## Uncharacterized protein (CHLRE_06g278750v5) in Chlamydomonas reinhardtii

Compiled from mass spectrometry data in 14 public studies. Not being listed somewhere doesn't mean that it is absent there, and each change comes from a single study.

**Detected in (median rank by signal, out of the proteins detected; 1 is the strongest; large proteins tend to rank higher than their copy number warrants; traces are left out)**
cultured cells — #610 of 2600 (11 studies, middle half 460 to 760)

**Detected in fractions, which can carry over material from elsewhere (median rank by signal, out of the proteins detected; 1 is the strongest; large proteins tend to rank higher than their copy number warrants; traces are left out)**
cultured cells, membranes — #210 of 1800 (1 study)
cultured cells, thylakoids — #240 of 2200 (1 study)
cultured cells, lipid droplets — #110 of 390 (1 study)

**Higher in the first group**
very low CO2 (24 h) vs high CO2, in CP12 deletion mutant [Chlamydomonas reinhardtii CC-4349 cells grown photoautotrophically]: 1.6× (n=6)